== Fjoh_1660 (Cytochrome c oxidase, subunit III) in Flavobacterium johnsoniae ==

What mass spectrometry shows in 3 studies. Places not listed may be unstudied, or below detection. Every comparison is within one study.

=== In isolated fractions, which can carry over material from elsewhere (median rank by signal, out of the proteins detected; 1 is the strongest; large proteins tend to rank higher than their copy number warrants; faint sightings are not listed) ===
* cultured cells, membranes; rank 97 of 1700 (2 studies, 58 to 140)
* cultured cells, outer membrane; rank 330 of 1800 (1 study)
* cultured cells, soluble fraction; rank 460 of 2400 (1 study)